**CDCP1, CUB domain containing protein 1 in Canis lupus [F1PV63]**

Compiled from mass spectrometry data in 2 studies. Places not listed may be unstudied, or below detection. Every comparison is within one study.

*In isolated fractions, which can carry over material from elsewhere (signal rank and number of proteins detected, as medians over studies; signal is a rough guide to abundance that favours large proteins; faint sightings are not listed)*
dog uterine stromal cells, extracellular vesicles | #610 of 2200 (1 study)

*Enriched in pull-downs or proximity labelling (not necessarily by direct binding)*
claudin 10b pull-down vs GFP alone [anti-GFP pull-downs from MDCK-C7 cells expressing tagged human claudins or GFP]: quantified only in Claudin 10b (n=4)
claudin 14 pull-down vs GFP alone [anti-GFP pull-downs from MDCK-C7 cells expressing tagged human claudins or GFP]: 2x (n=4)
claudin 5 pull-down vs GFP alone [anti-GFP pull-downs from MDCK-C7 cells expressing tagged human claudins or GFP]: 5.9x (n=4)
claudin 9 pull-down vs GFP alone [anti-GFP pull-downs from MDCK-C7 cells expressing tagged human claudins or GFP]: 2.6x (n=4)